== LIN7C – Protein lin-7 homolog C, Bos taurus [Q0P5F3] ==

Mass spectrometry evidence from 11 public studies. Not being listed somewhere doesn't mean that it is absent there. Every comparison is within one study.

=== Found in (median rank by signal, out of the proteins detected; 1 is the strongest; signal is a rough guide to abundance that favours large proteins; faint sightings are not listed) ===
- kidney [#1500 of 5200 (1 study)]
- sperm [#940 of 1700 (1 study)]
- anterior pituitary [#1500 of 3800 (1 study)]
- myoblasts [#1700 of 4800 (1 study)]
- testis [#1700 of 4400 (1 study)]
- blastocyst [#1200 of 2300 (1 study)]
- submandibular gland [#1600 of 3100 (1 study)]
- rumen epithelium [#1900 of 3000 (1 study)]

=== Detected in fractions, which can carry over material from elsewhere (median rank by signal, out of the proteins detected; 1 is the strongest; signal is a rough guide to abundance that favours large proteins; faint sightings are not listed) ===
- rod outer segments, membranes [#410 of 2900 (1 study)]
- uterine fluid, extracellular vesicles [#510 of 2100 (1 study)]
- heart, mitochondria [#950 of 3500 (1 study)]